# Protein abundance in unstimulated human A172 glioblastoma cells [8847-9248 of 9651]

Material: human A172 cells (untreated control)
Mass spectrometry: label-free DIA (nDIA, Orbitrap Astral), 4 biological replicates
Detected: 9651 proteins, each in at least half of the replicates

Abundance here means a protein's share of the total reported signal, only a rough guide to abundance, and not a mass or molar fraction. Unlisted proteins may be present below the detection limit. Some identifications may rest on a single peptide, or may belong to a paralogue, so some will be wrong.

8847. ASNSD1 [Q9NWL6] [2.4 ppm]
8848. KCNQ5 [Q9NR82] [2.4 ppm]
8849. SINHCAF [Q9NP50] [2.4 ppm]
8850. RGPD2 [P0DJD1] [2.4 ppm]
8851. CPAP [Q9HC77] [2.4 ppm]
8852. TMEM40 [Q8WWA1] [2.4 ppm]
8853. NBDY [A0A0U1RRE5] [2.3 ppm]
8854. HMSD [A8MTL9] [2.3 ppm]
8855. DMPK [Q09013] [2.3 ppm]
8856. PIGW [Q7Z7B1] [2.3 ppm]
8857. USP43 [Q70EL4] [2.3 ppm]
8858. NRG1 [Q02297] [2.3 ppm]
8859. AXIN1 [O15169] [2.3 ppm]
8860. IFFO1 [Q0D2I5] [2.3 ppm]
8861. MAGEF1 [Q9HAY2] [2.3 ppm]
8862. GPX3 [P22352] [2.3 ppm]
8863. SPIRE2 [Q8WWL2] [2.3 ppm]
8864. PER1 [O15534] [2.3 ppm]
8865. PCDHGA9 [Q9Y5G4] [2.3 ppm]
8866. FASTK [Q14296] [2.3 ppm]
8867. ZNHIT1 [O43257] [2.3 ppm]
8868. CLSTN1 [O94985] [2.3 ppm]
8869. ADAM22 [Q9P0K1] [2.3 ppm]
8870. SGK3 [Q96BR1] [2.3 ppm]
8871. CDKN3 [Q16667] [2.3 ppm]
8872. IL4I1 [Q96RQ9] [2.3 ppm]
8873. KRT16 [P08779] [2.3 ppm]
8874. OAS2 [P29728] [2.3 ppm]
8875. TMEM219 [Q86XT9] [2.3 ppm]
8876. BNIP3 [Q12983] [2.3 ppm]
8877. PHTF1 [Q9UMS5] [2.3 ppm]
8878. UBTD1 [Q9HAC8] [2.3 ppm]
8879. TRMT44 [Q8IYL2] [2.3 ppm]
8880. ZFP1 [Q6P2D0] [2.3 ppm]
8881. KLF10 [Q13118] [2.3 ppm]
8882. PABPC4L [P0CB38] [2.3 ppm]
8883. PRELID1 [Q9Y255] [2.3 ppm]
8884. PLCD1 [P51178] [2.3 ppm]
8885. IFNGR1 [P15260] [2.3 ppm]
8886. INVS [Q9Y283] [2.3 ppm]
8887. PPRC1 [Q5VV67] [2.3 ppm]
8888. MLLT10 [P55197] [2.3 ppm]
8889. GRAMD1B [Q3KR37] [2.3 ppm]
8890. P2RX4 [Q99571] [2.3 ppm]
8891. ZNF581 [Q9P0T4] [2.3 ppm]
8892. TMEM9B [Q9NQ34] [2.3 ppm]
8893. RAPGEF5 [Q92565] [2.3 ppm]
8894. SLC35D1 [Q9NTN3] [2.3 ppm]
8895. ABCC10 [Q5T3U5] [2.3 ppm]
8896. TBC1D16 [Q8TBP0] [2.3 ppm]
8897. ZNF420 [Q8TAQ5] [2.3 ppm]
8898. CFAP45 [Q9UL16] [2.3 ppm]
8899. IL4R [P24394] [2.3 ppm]
8900. PITX1 [P78337] [2.3 ppm]
8901. SALL2 [Q9Y467] [2.3 ppm]
8902. FRAS1 [Q86XX4] [2.2 ppm]
8903. MTMR11 [A4FU01] [2.2 ppm]
8904. TSPYL2 [Q9H2G4] [2.2 ppm]
8905. MIEF2 [Q96C03] [2.2 ppm]
8906. CACHD1 [Q5VU97] [2.2 ppm]
8907. KPTN [Q9Y664] [2.2 ppm]
8908. ALKBH8 [Q96BT7] [2.2 ppm]
8909. NRP2 [O60462] [2.2 ppm]
8910. ZBTB5 [O15062] [2.2 ppm]
8911. SRPX [P78539] [2.2 ppm]
8912. C6orf89 [Q6UWU4] [2.2 ppm]
8913. OXLD1 [Q5BKU9] [2.2 ppm]
8914. SOCS6 [O14544] [2.2 ppm]
8915. CCDC82 [Q8N4S0] [2.2 ppm]
8916. RDH10 [Q8IZV5] [2.2 ppm]
8917. PPM1D [O15297] [2.2 ppm]
8918. ARFRP1 [Q13795] [2.2 ppm]
8919. AASDH [Q4L235] [2.2 ppm]
8920. DSCAML1 [Q8TD84] [2.2 ppm]
8921. HILPDA [Q9Y5L2] [2.2 ppm]
8922. EFCAB7 [A8K855] [2.2 ppm]
8923. GEM [P55040] [2.2 ppm]
8924. SDHC [Q99643] [2.2 ppm]
8925. SLC35C2 [Q9NQQ7] [2.2 ppm]
8926. RBM48 [Q5RL73] [2.2 ppm]
8927. MLX [Q9UH92] [2.2 ppm]
8928. TRIM8 [Q9BZR9] [2.2 ppm]
8929. AFMID [Q63HM1] [2.2 ppm]
8930. SSTR2 [P30874] [2.2 ppm]
8931. SPATA2 [Q9UM82] [2.2 ppm]
8932. SALL1 [Q9NSC2] [2.2 ppm]
8933. RUSC2 [Q8N2Y8] [2.2 ppm]
8934. TUB [P50607] [2.2 ppm]
8935. ORAI1 [Q96D31] [2.2 ppm]
8936. GFRA2 [O00451] [2.2 ppm]
8937. CCDC126 [Q96EE4] [2.2 ppm]
8938. ACBD4 [Q8NC06] [2.2 ppm]
8939. UMAD1 [C9J7I0] [2.2 ppm]
8940. KLF13 [Q9Y2Y9] [2.2 ppm]
8941. FAT4 [Q6V0I7] [2.1 ppm]
8942. NUAK2 [Q9H093] [2.1 ppm]
8943. KCTD20 [Q7Z5Y7] [2.1 ppm]
8944. ASPHD2 [Q6ICH7] [2.1 ppm]
8945. SOX2 [P48431] [2.1 ppm]
8946. LRP12 [Q9Y561] [2.1 ppm]
8947. FNIP1 [Q8TF40] [2.1 ppm]
8948. LRRC28 [Q86X40] [2.1 ppm]
8949. SOD3 [P08294] [2.1 ppm]
8950. ZNF71 [Q9NQZ8] [2.1 ppm]
8951. MYL1 [P05976] [2.1 ppm]
8952. EMC9 [Q9Y3B6] [2.1 ppm]
8953. SLC66A2 [Q8N2U9] [2.1 ppm]
8954. SNAPC5 [O75971] [2.1 ppm]
8955. GGACT [Q9BVM4] [2.1 ppm]
8956. FBXO31 [Q5XUX0] [2.1 ppm]
8957. CTSV [O60911] [2.1 ppm]
8958. PCDHA6 [Q9UN73] [2.1 ppm]
8959. RHOJ [Q9H4E5] [2.1 ppm]
8960. EVC2 [Q86UK5] [2.1 ppm]
8961. PAQR3 [Q6TCH7] [2.1 ppm]
8962. SORCS2 [Q96PQ0] [2.1 ppm]
8963. EOLA1 [Q8TE69] [2.1 ppm]
8964. CERK [Q8TCT0] [2.1 ppm]
8965. FBXL4 [Q9UKA2] [2.1 ppm]
8966. B3GALNT2 [Q8NCR0] [2.1 ppm]
8967. CREB5 [Q02930] [2.1 ppm]
8968. CENPT [Q96BT3] [2.1 ppm]
8969. ZFHX4 [Q86UP3] [2.1 ppm]
8970. ZNF653 [Q96CK0] [2.1 ppm]
8971. GTDC1 [Q4AE62] [2.1 ppm]
8972. DCLRE1B [Q9H816] [2.1 ppm]
8973. ZZZ3 [Q8IYH5] [2.1 ppm]
8974. IPPK [Q9H8X2] [2.1 ppm]
8975. DISP2 [A7MBM2] [2.1 ppm]
8976. SETD5 [Q9C0A6] [2.1 ppm]
8977. LACC1 [Q8IV20] [2.1 ppm]
8978. HECA [Q9UBI9] [2.1 ppm]
8979. MFAP3 [P55082] [2.1 ppm]
8980. ABCA1 [O95477] [2.1 ppm]
8981. ASB8 [Q9H765] [2.1 ppm]
8982. ZNF627 [Q7L945] [2.1 ppm]
8983. GINM1 [Q9NU53] [2.1 ppm]
8984. PRR5 [P85299] [2.1 ppm]
8985. TFCP2L1 [Q9NZI6] [2.1 ppm]
8986. ZNF195 [O14628] [2.1 ppm]
8987. LAPTM4A [Q15012] [2.1 ppm]
8988. LRRC49 [Q8IUZ0] [2.1 ppm]
8989. STK16 [O75716] [2.1 ppm]
8990. ZC4H2 [Q9NQZ6] [2.1 ppm]
8991. RNF145 [Q96MT1] [2.1 ppm]
8992. NTM [Q9P121] [2.1 ppm]
8993. APBB1IP [Q7Z5R6] [2.1 ppm]
8994. NINJ1 [Q92982] [2.1 ppm]
8995. DNAJC6 [O75061] [2.1 ppm]
8996. RADIL [Q96JH8] [2 ppm]
8997. MAP1LC3C [Q9BXW4] [2 ppm]
8998. TPGS2 [Q68CL5] [2 ppm]
8999. CTXN1 [P60606] [2 ppm]
9000. ZNF689 [Q96CS4] [2 ppm]
9001. TXNDC16 [Q9P2K2] [2 ppm]
9002. PIGN [O95427] [2 ppm]
9003. PIK3CD [O00329] [2 ppm]
9004. PET117 [Q6UWS5] [2 ppm]
9005. ZBTB24 [O43167] [2 ppm]
9006. APOL3 [O95236] [2 ppm]
9007. SNX10 [Q9Y5X0] [2 ppm]
9008. NAPB [Q9H115] [2 ppm]
9009. N4BP2L2 [Q92802] [2 ppm]
9010. SNRNP25 [Q9BV90] [2 ppm]
9011. TMEM200A [Q86VY9] [2 ppm]
9012. TTC3 [P53804] [2 ppm]
9013. PCDHB16 [Q9NRJ7] [2 ppm]
9014. LNX2 [Q8N448] [2 ppm]
9015. COQ2 [Q96H96] [2 ppm]
9016. ZNF511 [Q8NB15] [2 ppm]
9017. ZC3H6 [P61129] [2 ppm]
9018. FRY [Q5TBA9] [2 ppm]
9019. FBLN7 [Q53RD9] [2 ppm]
9020. ZNF480 [Q8WV37] [2 ppm]
9021. PPTC7 [Q8NI37] [2 ppm]
9022. B3GALNT1 [O75752] [2 ppm]
9023. CRIPT [Q9P021] [2 ppm]
9024. CABLES2 [Q9BTV7] [2 ppm]
9025. CDKN2D [P55273] [2 ppm]
9026. PRPH [P41219] [2 ppm]
9027. SLC35A1 [P78382] [2 ppm]
9028. KMT5C [Q86Y97] [2 ppm]
9029. TCEANC2 [Q96MN5] [2 ppm]
9030. ALOX5 [P09917] [2 ppm]
9031. FAM219A [Q8IW50] [2 ppm]
9032. VCF1 [Q969W3] [2 ppm]
9033. ARHGEF37 [A1IGU5] [2 ppm]
9034. PPARD [Q03181] [2 ppm]
9035. TCHP [Q9BT92] [2 ppm]
9036. TDO2 [P48775] [2 ppm]
9037. KLHL5 [Q96PQ7] [2 ppm]
9038. RWDD3 [Q9Y3V2] [2 ppm]
9039. ZNF625 [Q96I27] [2 ppm]
9040. CRAMP1 [Q96RY5] [2 ppm]
9041. SETD9 [Q8NE22] [2 ppm]
9042. CEP104 [O60308] [1.9 ppm]
9043. LRIG3 [Q6UXM1] [1.9 ppm]
9044. LETM2 [Q2VYF4] [1.9 ppm]
9045. TRIM7 [Q9C029] [1.9 ppm]
9046. GLI3 [P10071] [1.9 ppm]
9047. SPPL2A [Q8TCT8] [1.9 ppm]
9048. DMTF1 [Q9Y222] [1.9 ppm]
9049. RHOBTB2 [Q9BYZ6] [1.9 ppm]
9050. ERFE [Q4G0M1] [1.9 ppm]
9051. FAM186A [A6NE01] [1.9 ppm]
9052. SLC25A26 [Q70HW3] [1.9 ppm]
9053. RBM43 [Q6ZSC3] [1.9 ppm]
9054. NRGN [Q92686] [1.9 ppm]
9055. JOSD1 [Q15040] [1.9 ppm]
9056. ARV1 [Q9H2C2] [1.9 ppm]
9057. TRMT12 [Q53H54] [1.9 ppm]
9058. EIF2AK1 [Q9BQI3] [1.9 ppm]
9059. FIGN [Q5HY92] [1.9 ppm]
9060. ZNF672 [Q499Z4] [1.9 ppm]
9061. FAN1 [Q9Y2M0] [1.9 ppm]
9062. FAM221A [A4D161] [1.9 ppm]
9063. TBC1D31 [Q96DN5] [1.9 ppm]
9064. LRRN1 [Q6UXK5] [1.9 ppm]
9065. CHSY3 [Q70JA7] [1.9 ppm]
9066. GLUD2 [P49448] [1.9 ppm]
9067. TEN1 [Q86WV5] [1.9 ppm]
9068. CXCL16 [Q9H2A7] [1.9 ppm]
9069. TICRR [Q7Z2Z1] [1.9 ppm]
9070. ZSCAN25 [Q6NSZ9] [1.9 ppm]
9071. CRLS1 [Q9UJA2] [1.9 ppm]
9072. CEP164 [Q9UPV0] [1.9 ppm]
9073. BNC2 [Q6ZN30] [1.9 ppm]
9074. FOXC2 [Q99958] [1.9 ppm]
9075. COX18 [Q8N8Q8] [1.9 ppm]
9076. ST3GAL2 [Q16842] [1.9 ppm]
9077. FOXO3B [A0A2Z4LIS9] [1.9 ppm]
9078. CPA1 [P15085] [1.9 ppm]
9079. DONSON [Q9NYP3] [1.9 ppm]
9080. VDR [P11473] [1.8 ppm]
9081. BCOR [Q6W2J9] [1.8 ppm]
9082. ATG10 [Q9H0Y0] [1.8 ppm]
9083. HOXA13 [P31271] [1.8 ppm]
9084. REPS2 [Q8NFH8] [1.8 ppm]
9085. SPATA13 [Q96N96] [1.8 ppm]
9086. PIK3R3 [Q92569] [1.8 ppm]
9087. ZNF669 [Q96BR6] [1.8 ppm]
9088. HMGCR [P04035] [1.8 ppm]
9089. PCDHGB2 [Q9Y5G2] [1.8 ppm]
9090. HOXB9 [P17482] [1.8 ppm]
9091. TINAGL1 [Q9GZM7] [1.8 ppm]
9092. SLC4A8 [Q2Y0W8] [1.8 ppm]
9093. CELSR3 [Q9NYQ7] [1.8 ppm]
9094. ICA1L [Q8NDH6] [1.8 ppm]
9095. IDNK [Q5T6J7] [1.8 ppm]
9096. ALS2CL [Q60I27] [1.8 ppm]
9097. PLEKHA7 [Q6IQ23] [1.8 ppm]
9098. CDPF1 [Q6NVV7] [1.8 ppm]
9099. POLR3G [O15318] [1.8 ppm]
9100. PHF11 [Q9UIL8] [1.8 ppm]
9101. LIFR [P42702] [1.8 ppm]
9102. TBCCD1 [Q9NVR7] [1.8 ppm]
9103. ZNF260 [Q3ZCT1] [1.8 ppm]
9104. SCMH1 [Q96GD3] [1.8 ppm]
9105. CYB561A3 [Q8NBI2] [1.8 ppm]
9106. TLR3 [O15455] [1.8 ppm]
9107. C4orf46 [Q504U0] [1.8 ppm]
9108. FICD [Q9BVA6] [1.8 ppm]
9109. AP1AR [Q63HQ0] [1.8 ppm]
9110. SS18L1 [O75177] [1.8 ppm]
9111. CEP170P1 [Q96L14] [1.8 ppm]
9112. RMND5B [Q96G75] [1.8 ppm]
9113. MSANTD4 [Q8NCY6] [1.8 ppm]
9114. VASH1 [Q7L8A9] [1.8 ppm]
9115. CMTM8 [Q8IZV2] [1.8 ppm]
9116. SLC11A2 [P49281] [1.8 ppm]
9117. SLC50A1 [Q9BRV3] [1.8 ppm]
9118. ETV3 [P41162] [1.8 ppm]
9119. FBXL7 [Q9UJT9] [1.8 ppm]
9120. HSPB6 [O14558] [1.8 ppm]
9121. PIGM [Q9H3S5] [1.8 ppm]
9122. SH2B3 [Q9UQQ2] [1.8 ppm]
9123. OGDHL [Q9ULD0] [1.8 ppm]
9124. CARD8 [Q9Y2G2] [1.8 ppm]
9125. ENTPD5 [O75356] [1.8 ppm]
9126. ANKS3 [Q6ZW76] [1.8 ppm]
9127. ERVK3-1 [B3KNS4] [1.8 ppm]
9128. CCDC85A [Q96PX6] [1.8 ppm]
9129. ASB7 [Q9H672] [1.8 ppm]
9130. ALPL [P05186] [1.7 ppm]
9131. KCNN1 [Q92952] [1.7 ppm]
9132. ACAP1 [Q15027] [1.7 ppm]
9133. ZNF589 [Q86UQ0] [1.7 ppm]
9134. TAF1D [Q9H5J8] [1.7 ppm]
9135. TTC31 [Q49AM3] [1.7 ppm]
9136. THUMPD2 [Q9BTF0] [1.7 ppm]
9137. MRM2 [Q9UI43] [1.7 ppm]
9138. SLC25A33 [Q9BSK2] [1.7 ppm]
9139. NAT8L [Q8N9F0] [1.7 ppm]
9140. VEGFC [P49767] [1.7 ppm]
9141. CREBZF [Q9NS37] [1.7 ppm]
9142. ZDBF2 [Q9HCK1] [1.7 ppm]
9143. ACAN [P16112] [1.7 ppm]
9144. MAEL [Q96JY0] [1.7 ppm]
9145. TMEM102 [Q8N9M5] [1.7 ppm]
9146. ASIC1 [P78348] [1.7 ppm]
9147. TMEM260 [Q9NX78] [1.7 ppm]
9148. CXCR4 [P61073] [1.7 ppm]
9149. FANCF [Q9NPI8] [1.7 ppm]
9150. FAM89B [Q8N5H3] [1.7 ppm]
9151. ZNF250 [P15622] [1.7 ppm]
9152. LSM11 [P83369] [1.7 ppm]
9153. ADCY7 [P51828] [1.7 ppm]
9154. GPR176 [Q14439] [1.7 ppm]
9155. TRIM23 [P36406] [1.7 ppm]
9156. KLHL15 [Q96M94] [1.7 ppm]
9157. ARHGAP19 [Q14CB8] [1.7 ppm]
9158. DNAAF4 [Q8WXU2] [1.7 ppm]
9159. DLC1 [Q96QB1] [1.7 ppm]
9160. TBC1D14 [Q9P2M4] [1.7 ppm]
9161. TROAP [Q12815] [1.7 ppm]
9162. SPRY4 [Q9C004] [1.7 ppm]
9163. PLK2 [Q9NYY3] [1.7 ppm]
9164. CSF1 [P09603] [1.7 ppm]
9165. AKAP7 [Q9P0M2] [1.7 ppm]
9166. LRRN2 [O75325] [1.7 ppm]
9167. MSANTD3 [Q96H12] [1.7 ppm]
9168. C1QTNF3 [Q9BXJ4] [1.7 ppm]
9169. LSM10 [Q969L4] [1.7 ppm]
9170. IPMK [Q8NFU5] [1.7 ppm]
9171. TM4SF1 [P30408] [1.7 ppm]
9172. PAGR1 [Q9BTK6] [1.7 ppm]
9173. ZIC1 [Q15915] [1.7 ppm]
9174. PUS10 [Q3MIT2] [1.7 ppm]
9175. UVSSA [Q2YD98] [1.7 ppm]
9176. CEP68 [Q76N32] [1.7 ppm]
9177. NEK8 [Q86SG6] [1.7 ppm]
9178. EEIG2 [Q5T8I3] [1.6 ppm]
9179. ARHGEF26 [Q96DR7] [1.6 ppm]
9180. CCND3 [P30281] [1.6 ppm]
9181. LIPT1 [Q9Y234] [1.6 ppm]
9182. HMGXB3 [Q12766] [1.6 ppm]
9183. TMEM35B [Q8NCS4] [1.6 ppm]
9184. MRPL52 [Q86TS9] [1.6 ppm]
9185. KATNIP [O60303] [1.6 ppm]
9186. TTC32 [Q5I0X7] [1.6 ppm]
9187. SETD6 [Q8TBK2] [1.6 ppm]
9188. RNF130 [Q86XS8] [1.6 ppm]
9189. ANKRD34A [Q69YU3] [1.6 ppm]
9190. DUS4L [O95620] [1.6 ppm]
9191. ZNF443 [Q9Y2A4] [1.6 ppm]
9192. ZNF419 [Q96HQ0] [1.6 ppm]
9193. STRADB [Q9C0K7] [1.6 ppm]
9194. MRNIP [Q6NTE8] [1.6 ppm]
9195. ANKRD13B [Q86YJ7] [1.6 ppm]
9196. ATP7B [P35670] [1.6 ppm]
9197. ZNF280B [Q86YH2] [1.6 ppm]
9198. BCL2L2 [Q92843] [1.6 ppm]
9199. ZBTB14 [O43829] [1.6 ppm]
9200. ENPP2 [Q13822] [1.6 ppm]
9201. CCNE1 [P24864] [1.6 ppm]
9202. ZFP92 [A6NM28] [1.6 ppm]
9203. MTRF1L [Q9UGC7] [1.6 ppm]
9204. RFFL [Q8WZ73] [1.6 ppm]
9205. ANKRD13C [Q8N6S4] [1.6 ppm]
9206. DGCR6 [Q14129] [1.6 ppm]
9207. EP400P1 [Q6ZTU2] [1.5 ppm]
9208. MIGA1 [Q8NAN2] [1.5 ppm]
9209. ATXN7L2 [Q5T6C5] [1.5 ppm]
9210. SLC25A38 [Q96DW6] [1.5 ppm]
9211. LRRC46 [Q96FV0] [1.5 ppm]
9212. S1PR5 [Q9H228] [1.5 ppm]
9213. MOSPD3 [O75425] [1.5 ppm]
9214. ENTPD7 [Q9NQZ7] [1.5 ppm]
9215. SLC16A4 [O15374] [1.5 ppm]
9216. MINDY2 [Q8NBR6] [1.5 ppm]
9217. RASGRP3 [Q8IV61] [1.5 ppm]
9218. NMU [P48645] [1.5 ppm]
9219. ARID4A [P29374] [1.5 ppm]
9220. ZNF587 [Q96SQ5] [1.5 ppm]
9221. TNIP2 [Q8NFZ5] [1.5 ppm]
9222. WSB2 [Q9NYS7] [1.5 ppm]
9223. ZNF624 [Q9P2J8] [1.5 ppm]
9224. APH1B [Q8WW43] [1.5 ppm]
9225. ODAD4 [Q96NG3] [1.5 ppm]
9226. ZNF584 [Q8IVC4] [1.5 ppm]
9227. ZCCHC14 [Q8WYQ9] [1.5 ppm]
9228. CEP95 [Q96GE4] [1.5 ppm]
9229. CCNF [P41002] [1.5 ppm]
9230. TESK1 [Q15569] [1.5 ppm]
9231. METTL4 [Q8N3J2] [1.5 ppm]
9232. SLC37A3 [Q8NCC5] [1.5 ppm]
9233. CCDC138 [Q96M89] [1.5 ppm]
9234. RAB1C [Q92928] [1.5 ppm]
9235. TMEM39B [Q9GZU3] [1.5 ppm]
9236. LIMS3/LIMS4 [P0CW19] [1.5 ppm]
9237. DHX58 [Q96C10] [1.5 ppm]
9238. ZNF160 [Q9HCG1] [1.5 ppm]
9239. ZMYM5 [Q9UJ78] [1.5 ppm]
9240. S100A1 [P23297] [1.5 ppm]
9241. SOX12 [O15370] [1.5 ppm]
9242. SLC38A4 [Q969I6] [1.5 ppm]
9243. ZNF652 [Q9Y2D9] [1.5 ppm]
9244. DIXDC1 [Q155Q3] [1.5 ppm]
9245. JRK [O75564] [1.5 ppm]
9246. ZXDC [Q2QGD7] [1.5 ppm]
9247. SPANXD/SPANXC [Q9BXN6] [1.5 ppm]
9248. NAPEPLD [Q6IQ20] [1.5 ppm]